# LOC100305645 Putative ribosomal protein S15, Glycine max [C6F117]

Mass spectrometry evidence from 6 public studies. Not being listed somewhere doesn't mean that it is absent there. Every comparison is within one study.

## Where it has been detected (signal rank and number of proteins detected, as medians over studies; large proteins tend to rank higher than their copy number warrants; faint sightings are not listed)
- radicle; no. 110 of 3100 (1 study)
- root; no. 540 of 5500 (1 study)
- alternative protein food; no. 510 of 4300 (1 study)
- seed; no. 500 of 3500 (1 study)
- tempeh (microbial community with Glycine max); no. 310 of 1100 (1 study)
- leaf; no. 1100 of 7200 (1 study)